POT3, Potassium transporter 3 in Arabidopsis thaliana

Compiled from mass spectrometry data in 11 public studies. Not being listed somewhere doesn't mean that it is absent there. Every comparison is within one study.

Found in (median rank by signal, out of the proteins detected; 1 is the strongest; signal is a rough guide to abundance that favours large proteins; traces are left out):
root — rank 1800 of 7100 (4 studies, 460 to 2700)
shoot — rank 2700 of 6100 (2 studies, 2500 to 3000)
leaf epidermis — rank 2200 of 3700 (1 study)
whole plant — rank 2700 of 4600 (1 study)
leaf epidermis (Arabidopsis thaliana with Fusarium graminearum) — rank 2500 of 3600 (1 study)
seedling — rank 3300 of 4900 (3 studies, 2600 to 3400)
seed — rank 5300 of 7800 (1 study)

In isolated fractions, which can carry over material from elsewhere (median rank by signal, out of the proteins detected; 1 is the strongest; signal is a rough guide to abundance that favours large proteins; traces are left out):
root, plasma membrane — rank 830 of 4800 (1 study)

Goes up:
Arabidopsis thaliana Col-0 plants | nitrogen starvation vs control with nitrogen | 2.2× (n=4)